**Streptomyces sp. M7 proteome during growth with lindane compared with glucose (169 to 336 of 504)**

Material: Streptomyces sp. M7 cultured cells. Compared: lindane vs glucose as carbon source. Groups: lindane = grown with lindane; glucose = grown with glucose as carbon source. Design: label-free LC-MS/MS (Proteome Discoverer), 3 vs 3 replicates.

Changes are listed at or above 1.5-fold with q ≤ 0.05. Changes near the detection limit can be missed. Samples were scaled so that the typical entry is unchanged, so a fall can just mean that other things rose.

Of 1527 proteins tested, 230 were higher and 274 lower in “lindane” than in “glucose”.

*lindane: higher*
{"gene_or_accession": "1760.12.peg.2188", "protein_name": "Inositol transport system ATP-binding protein", "fold": "7.1×", "same_direction_in": "2/2"}
{"gene_or_accession": "1760.12.peg.2428", "protein_name": "Pyruvate dehydrogenase E2 component", "fold": "7×", "same_direction_in": "3/3"}
{"gene_or_accession": "1760.12.peg.425", "protein_name": "conserved hypothetical protein SC6D10.11", "fold": "6.7×", "same_direction_in": "3/3"}
{"gene_or_accession": "1760.12.peg.6273", "protein_name": "Transcriptional regulator, MarR family", "fold": "6.7×", "same_direction_in": "3/3"}
{"gene_or_accession": "1760.12.peg.218", "protein_name": "Nicotinamidase (EC 3.5.1.19)", "fold": "6.6×", "same_direction_in": "3/3"}
{"gene_or_accession": "1760.12.peg.2880", "protein_name": "L-proline glycine betaine ABC transport system permease protein ProV (TC 3.A.1.12.1)", "fold": "6.3×", "same_direction_in": "3/3"}
{"gene_or_accession": "1760.12.peg.3851", "protein_name": "DNA-binding response regulator, LuxR family", "fold": "6×", "same_direction_in": "2/2"}
{"gene_or_accession": "1760.12.peg.703", "protein_name": "hypothetical protein", "fold": "6×", "same_direction_in": "3/3"}
{"gene_or_accession": "1760.12.peg.1149", "protein_name": "putative secreted protein", "fold": "5.9×", "same_direction_in": "3/3"}
{"gene_or_accession": "1760.12.peg.3416", "protein_name": "Branched-chain amino acid transport system permease protein LivM (TC 3.A.1.4.1)", "fold": "5.8×", "same_direction_in": "3/3"}
{"gene_or_accession": "1760.12.peg.134", "protein_name": "Ornithine aminotransferase (EC 2.6.1.13)", "fold": "5.8×", "same_direction_in": "3/3"}
{"gene_or_accession": "1760.12.peg.4922", "protein_name": "Transcriptional regulator, AsnC family", "fold": "5.8×", "same_direction_in": "3/3"}
{"gene_or_accession": "1760.12.peg.1552", "protein_name": "Pleiotropic negative regulator for morphological and physiological development in Streptomyces, BldD", "fold": "5.7×", "same_direction_in": "3/3"}
{"gene_or_accession": "1760.12.peg.1032", "protein_name": "3-dehydroquinate dehydratase II (EC 4.2.1.10)", "fold": "5.7×", "same_direction_in": "3/3"}
{"gene_or_accession": "1760.12.peg.326", "protein_name": "Methylcrotonyl-CoA carboxylase biotin-containing subunit (EC 6.4.1.4)", "fold": "5.6×", "same_direction_in": "3/3"}
{"gene_or_accession": "1760.12.peg.2194", "protein_name": "Trihydroxycyclohexane-1,2-dione acylhydrolase", "fold": "5.6×", "same_direction_in": "3/3"}
{"gene_or_accession": "1760.12.peg.2776", "protein_name": "Xanthine dehydrogenase, FAD binding subunit (EC 1.17.1.4)", "fold": "5.6×", "same_direction_in": "3/3"}
{"gene_or_accession": "1760.12.peg.2452", "protein_name": "3-methylmercaptopropionyl-CoA dehydrogenase (DmdC)", "fold": "5.5×", "same_direction_in": "3/3"}
{"gene_or_accession": "1760.12.peg.5564", "protein_name": "hypothetical protein", "fold": "5.4×", "same_direction_in": "3/3"}
{"gene_or_accession": "1760.12.peg.2845", "protein_name": "Monoamine oxidase (1.4.3.4)", "fold": "5.2×", "same_direction_in": "3/3"}
{"gene_or_accession": "1760.12.peg.3995", "protein_name": "Fumarylacetoacetase (EC 3.7.1.2)", "fold": "5.1×", "same_direction_in": "3/3"}
{"gene_or_accession": "1760.12.peg.4169", "protein_name": "Putative deoxyribonuclease YcfH", "fold": "5.1×", "same_direction_in": "3/3"}
{"gene_or_accession": "1760.12.peg.3178", "protein_name": "putative calcium binding protein", "fold": "5×", "same_direction_in": "3/3"}
{"gene_or_accession": "1760.12.peg.1868", "protein_name": "Lactate 2-monooxygenase (EC 1.13.12.4)", "fold": "5×", "same_direction_in": "2/2"}
{"gene_or_accession": "1760.12.peg.3201", "protein_name": "Long-chain-fatty-acid--CoA ligase (EC 6.2.1.3)", "fold": "4.9×", "same_direction_in": "3/3"}
{"gene_or_accession": "1760.12.peg.5520", "protein_name": "putative polyketide synthase", "fold": "4.9×", "same_direction_in": "3/3"}
{"gene_or_accession": "1760.12.peg.3607", "protein_name": "Two-component hybrid sensor and regulator", "fold": "4.9×", "same_direction_in": "3/3"}
{"gene_or_accession": "1760.12.peg.3609", "protein_name": "Long-chain-fatty-acid--CoA ligase (EC 6.2.1.3)", "fold": "4.9×", "same_direction_in": "3/3"}
{"gene_or_accession": "1760.12.peg.4733", "protein_name": "", "fold": "4.9×", "same_direction_in": "3/3"}
{"gene_or_accession": "1760.12.peg.5936", "protein_name": "polyketide cylcases/dehydrases", "fold": "4.9×", "same_direction_in": "3/3"}
{"gene_or_accession": "1760.12.peg.2291", "protein_name": "preprotein translocase subunit SecA", "fold": "4.8×", "same_direction_in": "3/3"}
{"gene_or_accession": "1760.12.peg.3391", "protein_name": "alpha/beta hydrolase", "fold": "4.8×", "same_direction_in": "3/3"}
{"gene_or_accession": "1760.12.peg.822", "protein_name": "Nickel-dependent superoxide dismutase (EC 1.15.1.1)", "fold": "4.7×", "same_direction_in": "3/3"}
{"gene_or_accession": "1760.12.peg.6947", "protein_name": "Arsenate reductase (EC 1.20.4.1)", "fold": "4.7×", "same_direction_in": "3/3"}
{"gene_or_accession": "1760.12.peg.2138", "protein_name": "N-formylglutamate deformylase (EC 3.5.1.68)", "fold": "4.6×", "same_direction_in": "3/3"}
{"gene_or_accession": "1760.12.peg.3708", "protein_name": "Thymidine phosphorylase (EC 2.4.2.4)", "fold": "4.6×", "same_direction_in": "3/3"}
{"gene_or_accession": "1760.12.peg.2451", "protein_name": "Aspartyl aminopeptidase", "fold": "4.6×", "same_direction_in": "3/3"}
{"gene_or_accession": "1760.12.peg.2089", "protein_name": "Aspartate 1-decarboxylase (EC 4.1.1.11)", "fold": "4.5×", "same_direction_in": "3/3"}
{"gene_or_accession": "1760.12.peg.4439", "protein_name": "O-methyltransferase", "fold": "4.4×", "same_direction_in": "3/3"}
{"gene_or_accession": "1760.12.peg.3087", "protein_name": "", "fold": "4.4×", "same_direction_in": "3/3"}
{"gene_or_accession": "1760.12.peg.5965", "protein_name": "Phosphoglycerate mutase", "fold": "4.4×", "same_direction_in": "3/3"}
{"gene_or_accession": "1760.12.peg.3686", "protein_name": "Ribose 5-phosphate isomerase B (EC 5.3.1.6)", "fold": "4.4×", "same_direction_in": "3/3"}
{"gene_or_accession": "1760.12.peg.5029", "protein_name": "Gamma-aminobutyrate:alpha-ketoglutarate aminotransferase (EC 2.6.1.19)", "fold": "4.3×", "same_direction_in": "3/3"}
{"gene_or_accession": "1760.12.peg.2854", "protein_name": "putative transferase", "fold": "4.3×", "same_direction_in": "2/2"}
{"gene_or_accession": "1760.12.peg.5565", "protein_name": "hypothetical protein", "fold": "4.3×", "same_direction_in": "3/3"}
{"gene_or_accession": "1760.12.peg.6377", "protein_name": "PhnB protein", "fold": "4.3×", "same_direction_in": "3/3"}
{"gene_or_accession": "1760.12.peg.5032", "protein_name": "aldehyde dehydrogenase family protein", "fold": "4.2×", "same_direction_in": "3/3"}
{"gene_or_accession": "1760.12.peg.3789", "protein_name": "hypothetical protein", "fold": "4.2×", "same_direction_in": "3/3"}
{"gene_or_accession": "1760.12.peg.3924", "protein_name": "LSU ribosomal protein L4p (L1e)", "fold": "4.1×", "same_direction_in": "3/3"}
{"gene_or_accession": "1760.12.peg.1166", "protein_name": "Ribulose-5-phosphate 4-epimerase and related epimerases and aldolases", "fold": "4×", "same_direction_in": "3/3"}
{"gene_or_accession": "1760.12.peg.2720", "protein_name": "putative secreted protein", "fold": "4×", "same_direction_in": "3/3"}
{"gene_or_accession": "1760.12.peg.3156", "protein_name": "Pyridoxamine 5'-phosphate oxidase.", "fold": "4×", "same_direction_in": "3/3"}
{"gene_or_accession": "1760.12.peg.4542", "protein_name": "lyase", "fold": "3.9×", "same_direction_in": "3/3"}
{"gene_or_accession": "1760.12.peg.5361", "protein_name": "3-oxoacyl-[acyl-carrier protein] reductase (EC 1.1.1.100)", "fold": "3.9×", "same_direction_in": "3/3"}
{"gene_or_accession": "1760.12.peg.2488", "protein_name": "putative lactoylglutathione lyase", "fold": "3.9×", "same_direction_in": "3/3"}
{"gene_or_accession": "1760.12.peg.3200", "protein_name": "Methylglutaconyl-CoA hydratase (EC 4.2.1.18)", "fold": "3.9×", "same_direction_in": "3/3"}
{"gene_or_accession": "1760.12.peg.1220", "protein_name": "Phospholipid-binding protein", "fold": "3.9×", "same_direction_in": "3/3"}
{"gene_or_accession": "1760.12.peg.4009", "protein_name": "NADH-ubiquinone oxidoreductase chain C (EC 1.6.5.3)", "fold": "3.9×", "same_direction_in": "3/3"}
{"gene_or_accession": "1760.12.peg.2545", "protein_name": "Heat shock protein GrpE", "fold": "3.9×", "same_direction_in": "3/3"}
{"gene_or_accession": "1760.12.peg.4823", "protein_name": "Glycine cleavage system H protein", "fold": "3.9×", "same_direction_in": "2/2"}
{"gene_or_accession": "1760.12.peg.7034", "protein_name": "Isochorismatase family protein", "fold": "3.9×", "same_direction_in": "3/3"}
{"gene_or_accession": "1760.12.peg.1908", "protein_name": "N-acetylase (GPI biosynthesis)", "fold": "3.8×", "same_direction_in": "3/3"}
{"gene_or_accession": "1760.12.peg.4979", "protein_name": "Ribosome recycling factor", "fold": "3.8×", "same_direction_in": "3/3"}
{"gene_or_accession": "1760.12.peg.6271", "protein_name": "Beta-lactamase superfamily domain", "fold": "3.8×", "same_direction_in": "3/3"}
{"gene_or_accession": "1760.12.peg.6571", "protein_name": "Antibiotic biosynthesis monooxygenase", "fold": "3.8×", "same_direction_in": "3/3"}
{"gene_or_accession": "1760.12.peg.2655", "protein_name": "probable oxidoreductase", "fold": "3.8×", "same_direction_in": "3/3"}
{"gene_or_accession": "1760.12.peg.1832", "protein_name": "Putative hydrolase in cluster with formaldehyde/S-nitrosomycothiol reductase MscR", "fold": "3.8×", "same_direction_in": "3/3"}
{"gene_or_accession": "1760.12.peg.1486", "protein_name": "Cobalt-precorrin-6y C5-methyltransferase (EC 2.1.1.-) / Cobalt-precorrin-6y C15-methyltransferase [decarboxylating] (EC 2.1.1.-)", "fold": "3.7×", "same_direction_in": "2/2"}

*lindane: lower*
{"id": "1760.12.peg.6925", "name": "Universal stress protein family", "fold": "9.8×", "same_direction_in": "3/3"}
{"id": "1760.12.peg.4365", "name": "hypothetical protein", "fold": "9.5×", "same_direction_in": "3/3"}
{"id": "1760.12.peg.5515", "name": "NAD-dependent glyceraldehyde-3-phosphate dehydrogenase (EC 1.2.1.12)", "fold": "9.4×", "same_direction_in": "3/3"}
{"id": "1760.12.peg.3668", "name": "Dihydrofolate synthase (EC 6.3.2.12) / Folylpolyglutamate synthase (EC 6.3.2.17)", "fold": "9.4×", "same_direction_in": "3/3"}
{"id": "1760.12.peg.4575", "name": "Lipoate synthase", "fold": "9.1×", "same_direction_in": "2/2"}
{"id": "1760.12.peg.6717", "name": "Universal stress protein family", "fold": "9×", "same_direction_in": "3/3"}
{"id": "1760.12.peg.4246", "name": "FIG01123697: hypothetical protein", "fold": "9×", "same_direction_in": "3/3"}
{"id": "1760.12.peg.4270", "name": "putative dipeptidase", "fold": "8.7×", "same_direction_in": "3/3"}
{"id": "1760.12.peg.5921", "name": "Glycerate kinase (EC 2.7.1.31)", "fold": "8.3×", "same_direction_in": "3/3"}
{"id": "1760.12.peg.4065", "name": "two-component system response regulator", "fold": "8.3×", "same_direction_in": "3/3"}
{"id": "1760.12.peg.4626", "name": "Tryptophan synthase beta chain (EC 4.2.1.20)", "fold": "8.1×", "same_direction_in": "3/3"}
{"id": "1760.12.peg.1526", "name": "Protein-export membrane protein SecD (TC 3.A.5.1.1)", "fold": "8.1×", "same_direction_in": "2/2"}
{"id": "1760.12.peg.4711", "name": "2-keto-3-deoxy-D-arabino-heptulosonate-7-phosphate synthase II (EC 2.5.1.54)", "fold": "7.9×", "same_direction_in": "3/3"}
{"id": "1760.12.peg.2900", "name": "FIG01122022: hypothetical protein", "fold": "7.8×", "same_direction_in": "2/2"}
{"id": "1760.12.peg.61", "name": "Translation elongation factor Tu", "fold": "7.7×", "same_direction_in": "3/3"}
{"id": "1760.12.peg.5549", "name": "FIG01123697: hypothetical protein", "fold": "7.6×", "same_direction_in": "2/2"}
{"id": "1760.12.peg.817", "name": "Dihydrofolate reductase (EC 1.5.1.3)", "fold": "7.6×", "same_direction_in": "2/2"}
{"id": "1760.12.peg.3644", "name": "2-C-methyl-D-erythritol 4-phosphate cytidylyltransferase (EC 2.7.7.60)", "fold": "7.6×", "same_direction_in": "3/3"}
{"id": "1760.12.peg.3422", "name": "Pyruvate kinase (EC 2.7.1.40)", "fold": "7.5×", "same_direction_in": "2/2"}
{"id": "1760.12.peg.928", "name": "cell division protein SepF", "fold": "7.4×", "same_direction_in": "3/3"}
{"id": "1760.12.peg.145", "name": "proposed amino acid ligase found clustered with an amidotransferase", "fold": "7×", "same_direction_in": "3/3"}
{"id": "1760.12.peg.2693", "name": "putative DNA-binding protein", "fold": "7×", "same_direction_in": "3/3"}
{"id": "1760.12.peg.2738", "name": "2-hydroxy-3-oxopropionate reductase (EC 1.1.1.60)", "fold": "7×", "same_direction_in": "3/3"}
{"id": "1760.12.peg.4394", "name": "3-oxoacyl-[acyl-carrier-protein] synthase, KASIII (EC 2.3.1.41)", "fold": "6.9×", "same_direction_in": "3/3"}
{"id": "1760.12.peg.5529", "name": "Inosine-5'-monophosphate dehydrogenase (EC 1.1.1.205)", "fold": "6.9×", "same_direction_in": "2/2"}
{"id": "1760.12.peg.1487", "name": "Nicotinate-nucleotide--dimethylbenzimidazole phosphoribosyltransferase (EC 2.4.2.21)", "fold": "6.9×", "same_direction_in": "3/3"}
{"id": "1760.12.peg.7017", "name": "Transcriptional regulator, TetR family", "fold": "6.7×", "same_direction_in": "2/2"}
{"id": "1760.12.peg.4899", "name": "Putative ATP/GTP-binding protein", "fold": "6.6×", "same_direction_in": "2/2"}
{"id": "1760.12.peg.3669", "name": "Valyl-tRNA synthetase (EC 6.1.1.9)", "fold": "6.4×", "same_direction_in": "3/3"}
{"id": "1760.12.peg.5800", "name": "Thioredoxin reductase (EC 1.8.1.9)", "fold": "6.4×", "same_direction_in": "2/2"}
{"id": "1760.12.peg.3866", "name": "Transcriptional regulator, LacI family", "fold": "6.3×", "same_direction_in": "2/2"}
{"id": "1760.12.peg.6139", "name": "Fatty acid desaturase occurring in virulence cluster", "fold": "6.3×", "same_direction_in": "2/2"}
{"id": "1760.12.peg.1806", "name": "Beta-lactamase class C and other penicillin binding proteins", "fold": "6.2×", "same_direction_in": "2/2"}
{"id": "1760.12.peg.694", "name": "N-succinyl-L,L-diaminopimelate aminotransferase alternative (EC 2.6.1.17)", "fold": "6.1×", "same_direction_in": "3/3"}
{"id": "1760.12.peg.4227", "name": "Enolase (EC 4.2.1.11)", "fold": "6×", "same_direction_in": "3/3"}
{"id": "1760.12.peg.4627", "name": "Indole-3-glycerol phosphate synthase (EC 4.1.1.48)", "fold": "6×", "same_direction_in": "3/3"}
{"id": "1760.12.peg.3257", "name": "2,4-dienoyl-CoA reductase", "fold": "5.9×", "same_direction_in": "2/2"}
{"id": "1760.12.peg.1721", "name": "Amidophosphoribosyltransferase (EC 2.4.2.14)", "fold": "5.9×", "same_direction_in": "3/3"}
{"id": "1760.12.peg.6162", "name": "Transcription accessory protein (S1 RNA-binding domain)", "fold": "5.7×", "same_direction_in": "3/3"}
{"id": "1760.12.peg.225", "name": "Cysteine synthase B (EC 2.5.1.47)", "fold": "5.7×", "same_direction_in": "2/2"}
{"id": "1760.12.peg.4957", "name": "Prolyl-tRNA synthetase (EC 6.1.1.15)", "fold": "5.7×", "same_direction_in": "3/3"}
{"id": "1760.12.peg.117", "name": "Biotin synthase (EC 2.8.1.6)", "fold": "5.6×", "same_direction_in": "2/2"}
{"id": "1760.12.peg.4894", "name": "Putative ATP/GTP-binding protein", "fold": "5.6×", "same_direction_in": "2/2"}
{"id": "1760.12.peg.1680", "name": "putative two-component system response regulator", "fold": "5.5×", "same_direction_in": "3/3"}
{"id": "1760.12.peg.1791", "name": "Universal stress protein family", "fold": "5.4×", "same_direction_in": "3/3"}
{"id": "1760.12.peg.7022", "name": "Carbonic anhydrase (EC 4.2.1.1)", "fold": "5.4×", "same_direction_in": "3/3"}
{"id": "1760.12.peg.6168", "name": "ATP-binding protein with a histidine kinase-like ATPase domain", "fold": "5.4×", "same_direction_in": "3/3"}
{"id": "1760.12.peg.2374", "name": "rRNA small subunit 7-methylguanosine (m7G) methyltransferase GidB", "fold": "5.3×", "same_direction_in": "2/2"}
{"id": "1760.12.peg.5079", "name": "hypothetical protein", "fold": "5.2×", "same_direction_in": "2/2"}
{"id": "1760.12.peg.1077", "name": "Iron-sulfur cluster assembly ATPase protein SufC", "fold": "5.2×", "same_direction_in": "3/3"}
{"id": "1760.12.peg.535", "name": "Biotin carboxylase of acetyl-CoA carboxylase (EC 6.3.4.14) / Biotin carboxyl carrier protein of acetyl-CoA carboxylase", "fold": "5×", "same_direction_in": "3/3"}
{"id": "1760.12.peg.6181", "name": "Phytoene synthase (EC 2.5.1.32)", "fold": "5×", "same_direction_in": "2/2"}
{"id": "1760.12.peg.6491", "name": "FIG01125730: hypothetical protein", "fold": "4.8×", "same_direction_in": "3/3"}
{"id": "1760.12.peg.4869", "name": "D-3-phosphoglycerate dehydrogenase (EC 1.1.1.95)", "fold": "4.8×", "same_direction_in": "3/3"}
{"id": "1760.12.peg.4231", "name": "NADH dehydrogenase (EC 1.6.99.3)", "fold": "4.8×", "same_direction_in": "2/2"}
{"id": "1760.12.peg.3080", "name": "RNA polymerase sigma factor RpoD", "fold": "4.7×", "same_direction_in": "3/3"}
{"id": "1760.12.peg.1545", "name": "Chorismate synthase (EC 4.2.3.5)", "fold": "4.6×", "same_direction_in": "3/3"}
{"id": "1760.12.peg.4614", "name": "putative Adenosine kinase (EC 2.7.1.20)", "fold": "4.6×", "same_direction_in": "3/3"}
{"id": "1760.12.peg.4878", "name": "3-isopropylmalate dehydrogenase (EC 1.1.1.85)", "fold": "4.6×", "same_direction_in": "3/3"}
{"id": "1760.12.peg.2710", "name": "GTP cyclohydrolase I (EC 3.5.4.16) type 1", "fold": "4.6×", "same_direction_in": "3/3"}
{"id": "1760.12.peg.1407", "name": "Twin-arginine translocation protein TatA", "fold": "4.5×", "same_direction_in": "3/3"}
{"id": "1760.12.peg.4409", "name": "Alkyl hydroperoxide reductase subunit C-like protein", "fold": "4.5×", "same_direction_in": "3/3"}
{"id": "1760.12.peg.2349", "name": "LSU ribosomal protein L9p", "fold": "4.5×", "same_direction_in": "3/3"}
{"id": "1760.12.peg.3247", "name": "N-acetyltransferase", "fold": "4.4×", "same_direction_in": "2/2"}
{"id": "1760.12.peg.1044", "name": "NAD-dependent glyceraldehyde-3-phosphate dehydrogenase (EC 1.2.1.12)", "fold": "4.4×", "same_direction_in": "3/3"}
{"id": "1760.12.peg.2930", "name": "1-deoxy-D-xylulose 5-phosphate synthase (EC 2.2.1.7)", "fold": "4.3×", "same_direction_in": "3/3"}
{"id": "1760.12.peg.4585", "name": "Pyruvate dehydrogenase E1 component (EC 1.2.4.1)", "fold": "4.3×", "same_direction_in": "3/3"}
{"id": "1760.12.peg.633", "name": "Fumarate hydratase class I, aerobic (EC 4.2.1.2)", "fold": "4.3×", "same_direction_in": "3/3"}
{"id": "1760.12.peg.2669", "name": "S-adenosylmethionine-dependent methyltransferases", "fold": "4.3×", "same_direction_in": "3/3"}

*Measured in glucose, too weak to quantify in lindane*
{"id": "1760.12.peg.5601", "name": "hypothetical protein", "replicates_detected": "3/3"}
{"id": "1760.12.peg.6871", "name": "FIG01126011: hypothetical protein", "replicates_detected": "3/3"}
{"id": "1760.12.peg.462", "name": "D-alanyl-D-alanine carboxypeptidase (EC 3.4.16.4)", "replicates_detected": "3/3"}
{"id": "1760.12.peg.6621", "name": "mannose-1-phosphate guanyltransferase", "replicates_detected": "3/3"}
{"id": "1760.12.peg.3582", "name": "GTP-binding protein Era", "replicates_detected": "3/3"}
{"id": "1760.12.peg.6923", "name": "NAD(P)H:flavin oxidoreductase-like family", "replicates_detected": "3/3"}
{"id": "1760.12.peg.6051", "name": "Glycosyl transferase, group 1", "replicates_detected": "3/3"}
{"id": "1760.12.peg.3163", "name": "RNA polymerase sigma-70 factor", "replicates_detected": "3/3"}
{"id": "1760.12.peg.148", "name": "Butyryl-CoA dehydrogenase (EC 1.3.99.2)", "replicates_detected": "3/3"}
{"id": "1760.12.peg.4078", "name": "secreted protein", "replicates_detected": "3/3"}
{"id": "1760.12.peg.4416", "name": "COG0503: Adenine/guanine phosphoribosyltransferases and related PRPP-binding proteins", "replicates_detected": "3/3"}
{"id": "1760.12.peg.5890", "name": "Methionine aminopeptidase (EC 3.4.11.18)", "replicates_detected": "3/3"}
{"id": "1760.12.peg.3563", "name": "Putative methyltransferase,bldM, influences various aspects of colony growth and development", "replicates_detected": "3/3"}
{"id": "1760.12.peg.6241", "name": "FIG01126834: hypothetical protein", "replicates_detected": "3/3"}
{"id": "1760.12.peg.4634", "name": "Imidazole glycerol phosphate synthase cyclase subunit (EC 4.1.3.-)", "replicates_detected": "3/3"}
{"id": "1760.12.peg.2559", "name": "Aspartate aminotransferase (EC 2.6.1.1)", "replicates_detected": "3/3"}
{"id": "1760.12.peg.901", "name": "Methylase of polypeptide chain release factors", "replicates_detected": "3/3"}
{"id": "1760.12.peg.1897", "name": "Dehydrogenases with different specificities (related to short-chain alcohol dehydrogenases)", "replicates_detected": "3/3"}
{"id": "1760.12.peg.366", "name": "Transcriptional regulator, TetR family", "replicates_detected": "3/3"}
{"id": "1760.12.peg.6559", "name": "Ferredoxin--NADP(+) reductase, actinobacterial (eukaryote-like) type (EC 1.18.1.2)", "replicates_detected": "3/3"}
{"id": "1760.12.peg.3868", "name": "YgjD/Kae1/Qri7 family, required for threonylcarbamoyladenosine (t(6)A) formation in tRNA", "replicates_detected": "3/3"}
{"id": "1760.12.peg.5698", "name": "O-acetylhomoserine sulfhydrylase (EC 2.5.1.49) / O-succinylhomoserine sulfhydrylase (EC 2.5.1.48)", "replicates_detected": "3/3"}
{"id": "1760.12.peg.4367", "name": "Monodechloroaminopyrrolnitrin-3-halogenase PrnC", "replicates_detected": "3/3"}
{"id": "1760.12.peg.3517", "name": "putative two-component system response regulator", "replicates_detected": "3/3"}
{"id": "1760.12.peg.3264", "name": "Trehalose-6-phosphate phosphatase (EC 3.1.3.12)", "replicates_detected": "3/3"}
{"id": "1760.12.peg.3387", "name": "putative lipoprotein", "replicates_detected": "3/3"}
{"id": "1760.12.peg.6189", "name": "1-deoxy-D-xylulose 5-phosphate synthase (EC 2.2.1.7)", "replicates_detected": "3/3"}
{"id": "1760.12.peg.4708", "name": "Sulfite oxidase and related enzymes", "replicates_detected": "3/3"}
{"id": "1760.12.peg.5996", "name": "Short-chain dehydrogenase/reductase SDR", "replicates_detected": "3/3"}
{"id": "1760.12.peg.3548", "name": "Zinc ABC transporter, periplasmic-binding protein ZnuA", "replicates_detected": "3/3"}
{"id": "1760.12.peg.767", "name": "FIG129854: hypothetical protein", "replicates_detected": "3/3"}